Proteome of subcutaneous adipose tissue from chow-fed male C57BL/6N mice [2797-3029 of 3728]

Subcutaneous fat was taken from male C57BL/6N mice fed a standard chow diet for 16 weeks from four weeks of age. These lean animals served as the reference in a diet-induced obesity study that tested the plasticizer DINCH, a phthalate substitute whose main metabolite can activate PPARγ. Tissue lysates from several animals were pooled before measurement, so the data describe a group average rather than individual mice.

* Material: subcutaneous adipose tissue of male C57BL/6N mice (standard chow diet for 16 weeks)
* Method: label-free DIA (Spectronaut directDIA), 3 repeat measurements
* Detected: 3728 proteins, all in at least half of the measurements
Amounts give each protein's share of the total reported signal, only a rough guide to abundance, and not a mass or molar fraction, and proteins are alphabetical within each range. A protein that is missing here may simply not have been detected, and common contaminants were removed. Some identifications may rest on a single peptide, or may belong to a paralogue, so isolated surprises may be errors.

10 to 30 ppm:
Abca9 (ATP-binding cassette sub-family A member 9) [Q8K449]; Acox3 (Peroxisomal acyl-coenzyme A oxidase 3) [Q9EPL9]; Acss3 (Acyl-CoA synthetase short-chain family member 3, mitochondrial) [Q14DH7]; Adi1 (Acireductone dioxygenase) [Q99JT9]; Agfg2 (Arf-GAP domain and FG repeat-containing protein 2) [Q80WC7]; Akap8 (A-kinase anchor protein 8) [Q9DBR0]; Akt1 (RAC-alpha serine/threonine-protein kinase) [P31750]; Aldh3b1 (Aldehyde dehydrogenase family 3 member B1) [Q80VQ0]; Alyref (THO complex subunit 4) [O08583]; Ank3 (Ankyrin-3) [G5E8K5]; Apool (MICOS complex subunit Mic27) [Q78IK4]; Arfgap1 (ADP-ribosylation factor GTPase-activating protein 1) [Q9EPJ9]; Arhgap25 (Rho GTPase-activating protein 25) [Q8BYW1]; Arhgef40 (Rho guanine nucleotide exchange factor 40) [Q3UPH7]; Arr3 (Arrestin-C) [Q9EQP6]; Atg16l1 (Autophagy-related protein 16-1) [Q8C0J2]; Atg5 (Autophagy protein 5) [Q99J83].
Atp6v1c1 (V-type proton ATPase subunit C 1) [Q9Z1G3]; Atp6v1d (V-type proton ATPase subunit D) [P57746]; Atxn2l (Ataxin-2-like protein) [Q7TQH0]; Bak1 (Bcl-2 homologous antagonist/killer) [O08734]; Banf1 (Barrier-to-autointegration factor) [O54962]; Bola2 (BolA-like protein 2) [Q8BGS2]; Brcc3 (Lys-63-specific deubiquitinase BRCC36) [P46737]; C1qbp (Complement component 1 Q subcomponent-binding protein, mitochondrial) [O35658]; Cacna2d1 (Voltage-dependent calcium channel subunit alpha-2/delta-1) [O08532]; Ccz1 (Vacuolar fusion protein CCZ1 homolog) [Q8C1Y8]; Cd209d (CD209 antigen-like protein D) [Q91ZW8]; Cdc16 (Cell division cycle protein 16 homolog) [Q8R349]; Cdk2ap1 (Cyclin-dependent kinase 2-associated protein 1) [O35207]; Cert1 (Ceramide transfer protein) [Q9EQG9]; Cherp (Calcium homeostasis endoplasmic reticulum protein) [Q8CGZ0]; Ciao2b (Cytosolic iron-sulfur assembly component 2B) [Q9D187]; Cisd2 (CDGSH iron-sulfur domain-containing protein 2) [Q9CQB5].
Clic5 (Chloride intracellular channel protein 5) [Q8BXK9]; Clint1 (Clathrin interactor 1) [Q99KN9]; Cnrip1 (CB1 cannabinoid receptor-interacting protein 1) [Q5M8N0]; Coa6 (Cytochrome c oxidase assembly factor 6 homolog) [Q8BGD8]; Cog6 (Conserved oligomeric Golgi complex subunit 6) [Q8R3I3]; Commd1 (COMM domain-containing protein 1) [Q8K4M5]; Creld2 (Protein disulfide isomerase Creld2) [Q9CYA0]; Csrp2 (Cysteine and glycine-rich protein 2) [P97314]; Ctnna1 (Catenin alpha-1) [P26231]; Cyb5r1 (NADH-cytochrome b5 reductase 1) [Q9DB73]; Cyria (CYFIP-related Rac1 interactor A) [Q8BHZ0]; Dab2ip (Disabled homolog 2-interacting protein) [Q3UHC7]; Dhcr7 (7-dehydrocholesterol reductase) [O88455]; Dhx29 (ATP-dependent RNA helicase DHX29) [Q6PGC1]; Dmgdh (Dimethylglycine dehydrogenase, mitochondrial) [Q9DBT9]; Dnaja4 (DnaJ homolog subfamily A member 4) [Q9JMC3]; Dnajb1 (DnaJ homolog subfamily B member 1) [Q9QYJ3].
Dock11 (Dedicator of cytokinesis protein 11) [A2AF47]; Drg2 (Developmentally-regulated GTP-binding protein 2) [Q9QXB9]; Dtna (Dystrobrevin alpha) [Q9D2N4]; Dynlrb1 (Dynein light chain roadblock-type 1) [P62627]; Eepd1 (Endonuclease/exonuclease/phosphatase family domain-containing protein 1) [Q3TGW2]; Efhd1 (EF-hand domain-containing protein D1) [Q9D4J1]; Eipr1 (EARP and GARP complex-interacting protein 1) [Q8K0G5]; Elp2 (Elongator complex protein 2) [Q91WG4]; Emilin2 (EMILIN-2) [Q8K482]; Enah (Protein enabled homolog) [Q03173]; Enpp4 (Bis(5'-adenosyl)-triphosphatase enpp4) [Q8BTJ4]; Ensa (Alpha-endosulfine) [P60840]; Epb42 (Protein 4.2) [P49222]; Epn1 (Epsin-1) [Q80VP1]; Epx (Eosinophil peroxidase) [P49290]; Exoc1 (Exocyst complex component 1) [Q8R3S6]; Exoc3 (Exocyst complex component 3) [Q6KAR6].
Exoc8 (Exocyst complex component 8) [Q6PGF7]; Exosc4 (Exosome complex component RRP41) [Q921I9]; Exosc6 (Exosome complex component MTR3) [Q8BTW3]; Fam114a2 (Protein FAM114A2) [Q8VE88]; Fam13a (Protein FAM13A) [Q8BGI4]; Fam234a (Protein FAM234A) [Q8C0Z1]; Fbxo22 (F-box only protein 22) [Q78JE5]; Fbxo41 (F-box only protein 41) [Q6NS60]; Frg1 (Protein FRG1) [P97376]; Fuom (Fucose mutarotase) [Q8R2K1]; Gatad2b (Transcriptional repressor p66-beta) [Q8VHR5]; Gbp7 (Guanylate-binding protein 7) [Q91Z40]; Gclc (Glutamate--cysteine ligase catalytic subunit) [P97494]; Ggps1 (Geranylgeranyl pyrophosphate synthase) [Q9WTN0]; Ghitm (Growth hormone-inducible transmembrane protein) [Q91VC9]; Gipc1 (PDZ domain-containing protein GIPC1) [Q9Z0G0]; Glb1 (Beta-galactosidase) [P23780].
Glg1 (Golgi apparatus protein 1) [Q61543]; Gnpda1 (Glucosamine-6-phosphate deaminase 1) [O88958]; Golga3 (Golgin subfamily A member 3) [P55937]; Gstm6 (Glutathione S-transferase Mu 6) [O35660]; Hgd (Homogentisate 1,2-dioxygenase) [O09173]; Hgfac (Hepatocyte growth factor activator serine protease) [Q9R098]; Hlx (H2.0-like homeobox protein) [Q61670]; Hpcal1 (Hippocalcin-like protein 1) [P62748]; Hspa13 (Heat shock 70 kDa protein 13) [Q8BM72]; Hspb7 (Heat shock protein beta-7) [P35385]; Htra1 (Serine protease HTRA1) [Q9R118]; Hycc1 (Hyccin) [Q6P9N1]; Igtp (Immunity-related GTPase family M protein 3) [Q9DCE9]; Il16 (Pro-interleukin-16) [O54824]; Inpp5d (Phosphatidylinositol 3,4,5-trisphosphate 5-phosphatase 1) [Q9ES52]; Irf2bp2 (Interferon regulatory factor 2-binding protein 2) [E9Q1P8]; Jmjd7 (Bifunctional peptidase and (3S)-lysyl hydroxylase Jmjd7) [P0C872].
Krt7 (Keratin, type II cytoskeletal 7) [Q9DCV7]; Lamtor2 (Ragulator complex protein LAMTOR2) [Q9JHS3]; Lmod1 (Leiomodin-1) [Q8BVA4]; Ltf (Lactotransferrin) [P08071]; Lyn (Tyrosine-protein kinase Lyn) [P25911]; Map2k3 (Dual specificity mitogen-activated protein kinase kinase 3) [O09110]; Memo1 (Protein MEMO1) [Q91VH6]; Mest (Mesoderm-specific transcript protein) [Q07646]; Mif4gd (MIF4G domain-containing protein) [Q3UBZ5]; Mmaa (Methylmalonic aciduria type A homolog, mitochondrial) [Q8C7H1]; Mocs1 (Molybdenum cofactor biosynthesis protein 1) [Q5RKZ7]; Mpc2 (Mitochondrial pyruvate carrier 2) [Q9D023]; Mrpl12 (Large ribosomal subunit protein bL12m) [Q9DB15]; Mrpl21 (Large ribosomal subunit protein bL21m) [Q9D1N9]; Mrps22 (Small ribosomal subunit protein mS22) [Q9CXW2]; Mrps9 (Small ribosomal subunit protein uS9m) [Q9D7N3]; Mtcl3 (Microtubule cross-linking factor 3) [Q6NZL0].
Myd88 (Myeloid differentiation primary response protein MyD88) [P22366]; Myo6 (Unconventional myosin-VI) [Q64331]; Ncbp2 (Nuclear cap-binding protein subunit 2) [Q9CQ49]; Nck2 (Cytoplasmic protein NCK2) [O55033]; Ndrg3 (Protein NDRG3) [Q9QYF9]; Ndufa11 (NADH dehydrogenase [ubiquinone] 1 alpha subcomplex subunit 11) [Q9D8B4]; Ndufaf2 (NADH dehydrogenase [ubiquinone] 1 alpha subcomplex assembly factor 2) [Q59J78]; Nfkb1 (Nuclear factor NF-kappa-B p105 subunit) [P25799]; Nherf1 (Na(+)/H(+) exchange regulatory cofactor NHE-RF1) [P70441]; Nhp2 (H/ACA ribonucleoprotein complex subunit 2) [Q9CRB2]; Nrip2 (Nuclear receptor-interacting protein 2) [Q9JHR9]; Nudt14 (Uridine diphosphate glucose pyrophosphatase NUDT14) [Q9D142]; Nudt4 (Diphosphoinositol polyphosphate phosphohydrolase 2) [Q8R2U6]; Ogt (UDP-N-acetylglucosamine--peptide N-acetylglucosaminyltransferase 110 kDa subunit) [Q8CGY8]; Os9 (Protein OS-9) [Q8K2C7]; P01804 (Ig heavy chain V-III region HPC76); Pbld1 (Phenazine biosynthesis-like domain-containing protein 1) [Q9DCG6].
Pbxip1 (Pre-B-cell leukemia transcription factor-interacting protein 1) [Q3TVI8]; Pctp (Phosphatidylcholine transfer protein) [P53808]; Pde12 (2',5'-phosphodiesterase 12) [Q3TIU4]; Pdk1 ([Pyruvate dehydrogenase (acetyl-transferring)] kinase isozyme 1, mitochondrial) [Q8BFP9]; Pithd1 (PITH domain-containing protein 1) [Q8BWR2]; Pitpna (Phosphatidylinositol transfer protein alpha isoform) [P53810]; Pkn1 (Serine/threonine-protein kinase N1) [P70268]; Plcb1 (1-phosphatidylinositol 4,5-bisphosphate phosphodiesterase beta-1) [Q9Z1B3]; Plcg1 (1-phosphatidylinositol 4,5-bisphosphate phosphodiesterase gamma-1) [Q62077]; Pnn (Pinin) [O35691]; Pofut2 (GDP-fucose protein O-fucosyltransferase 2) [Q8VHI3]; Ppcdc (Phosphopantothenoylcysteine decarboxylase) [Q8BZB2]; Ppp1r9b (Neurabin-2) [Q6R891]; Ppp5c (Serine/threonine-protein phosphatase 5) [Q60676]; Prnp (Major prion protein) [P04925]; Prpf31 (U4/U6 small nuclear ribonucleoprotein Prp31) [Q8CCF0]; Prpf8 (Pre-mRNA-processing-splicing factor 8) [Q99PV0].
Psmd7 (26S proteasome non-ATPase regulatory subunit 7) [P26516]; Psmg1 (Proteasome assembly chaperone 1) [Q9JK23]; Ptprd (Receptor-type tyrosine-protein phosphatase delta) [Q64487]; Ptprg (Receptor-type tyrosine-protein phosphatase gamma) [Q05909]; Ptprm (Receptor-type tyrosine-protein phosphatase mu) [P28828]; Pyhin1 (Pyrin and HIN domain-containing protein 1) [Q8BV49]; Rab22a (Ras-related protein Rab-22A) [P35285]; Ranbp3 (Ran-binding protein 3) [Q9CT10]; Rbm12 (RNA-binding protein 12) [Q8R4X3]; Rbm17 (Splicing factor 45) [Q8JZX4]; Rbp7 (Retinoid-binding protein 7) [Q9EPC5]; Rer1 (Protein RER1) [Q9CQU3]; Rhob (Rho-related GTP-binding protein RhoB) [P62746]; Rhog (Rho-related GTP-binding protein RhoG) [P84096]; Rigi (Antiviral innate immune response receptor RIG-I) [Q6Q899]; Ripk1 (Receptor-interacting serine/threonine-protein kinase 1) [Q60855]; Rnasel (2-5A-dependent ribonuclease) [Q05921].
Rnf14 (E3 ubiquitin-protein ligase RNF14) [Q9JI90]; Rnf7 (RING-box protein 2) [Q9WTZ1]; Rock2 (Rho-associated protein kinase 2) [P70336]; Rpap3 (RNA polymerase II-associated protein 3) [Q9D706]; Rps17 (Small ribosomal subunit protein eS17) [P63276]; S100a1 (Protein S100-A1) [P56565]; Samsn1 (SAM domain-containing protein SAMSN-1) [P57725]; Sgpl1 (Sphingosine-1-phosphate lyase 1) [Q8R0X7]; Slain2 (SLAIN motif-containing protein 2) [Q8CI08]; Slc1a3 (Excitatory amino acid transporter 1) [P56564]; Slc35f6 (Solute carrier family 35 member F6) [Q8VE96]; Slc36a2 (Proton-coupled amino acid transporter 2) [Q8BHK3]; Slc44a2 (Choline transporter-like protein 2) [Q8BY89]; Smarcc2 (SWI/SNF complex subunit SMARCC2) [Q6PDG5]; Smyd5 (Protein-lysine N-trimethyltransferase SMYD5) [Q3TYX3]; Snca (Alpha-synuclein) [O55042]; Snf8 (Vacuolar-sorting protein SNF8) [Q9CZ28].
Snw1 (SNW domain-containing protein 1) [Q9CSN1]; Snx4 (Sorting nexin-4) [Q91YJ2]; Sorcs3 (VPS10 domain-containing receptor SorCS3) [Q8VI51]; Spag7 (Sperm-associated antigen 7) [Q7TNE3]; Spag9 (C-Jun-amino-terminal kinase-interacting protein 4) [Q58A65]; Srrm1 (Serine/arginine repetitive matrix protein 1) [Q52KI8]; Stard10 (START domain-containing protein 10) [Q9JMD3]; Stk4 (Serine/threonine-protein kinase 4) [Q9JI11]; Strn4 (Striatin-4) [P58404]; Sumf1 (Formylglycine-generating enzyme) [Q8R0F3]; Supt5h (Transcription elongation factor SPT5) [O55201]; Tacc1 (Transforming acidic coiled-coil-containing protein 1) [Q6Y685]; Taok3 (Serine/threonine-protein kinase TAO3) [Q8BYC6]; Tbc1d13 (TBC1 domain family member 13) [Q8R3D1]; Tbc1d15 (TBC1 domain family member 15) [Q9CXF4]; Tbc1d9b (TBC1 domain family member 9B) [Q5SVR0]; Tcerg1 (Transcription elongation regulator 1) [Q8CGF7].
Tcof1 (Treacle protein) [O08784]; Tes (Testin) [P47226]; Timm10b (Mitochondrial import inner membrane translocase subunit Tim10 B) [Q9WV96]; Timp2 (Metalloproteinase inhibitor 2) [P25785]; Tmed4 (Transmembrane emp24 domain-containing protein 4) [Q8R1V4]; Tmx1 (Thioredoxin-related transmembrane protein 1) [Q8VBT0]; Tom1 (Target of Myb1 membrane trafficking protein) [O88746]; Tppp2 (Tubulin polymerization-promoting protein family member 2) [Q0P5Y3]; Tra2a (Transformer-2 protein homolog alpha) [Q6PFR5]; Trim32 (E3 ubiquitin-protein ligase TRIM32) [Q8CH72]; Trim56 (E3 ubiquitin-protein ligase TRIM56) [Q80VI1]; Triobp (TRIO and F-actin-binding protein) [Q99KW3]; Trmt112 (Multifunctional methyltransferase subunit TRM112-like protein) [Q9DCG9]; Ube2j1 (Ubiquitin-conjugating enzyme E2 J1) [Q9JJZ4]; Ube2v2 (Ubiquitin-conjugating enzyme E2 variant 2) [Q9D2M8]; Ube4a (Ubiquitin conjugation factor E4 A) [E9Q735]; Ufl1 (E3 UFM1-protein ligase 1) [Q8CCJ3].
Vat1l (Synaptic vesicle membrane protein VAT-1 homolog-like) [Q80TB8]; Wdfy2 (WD repeat and FYVE domain-containing protein 2) [Q8BUB4]; Wdr26 (WD repeat-containing protein 26) [Q8C6G8]; Wdr37 (WD repeat-containing protein 37) [Q8CBE3]; Wdr41 (WD repeat-containing protein 41) [Q3UDP0]; Wdr91 (WD repeat-containing protein 91) [Q7TMQ7]; Wipi1 (WD repeat domain phosphoinositide-interacting protein 1) [Q8R3E3]; Wtip (Wilms tumor protein 1-interacting protein) [Q7TQJ8]; Xrcc5 (X-ray repair cross-complementing protein 5) [P27641]; Xrn2 (5'-3' exoribonuclease 2) [Q9DBR1]; Yif1b (Protein YIF1B) [Q9CX30]; Zfand2b (AN1-type zinc finger protein 2B) [Q91X58].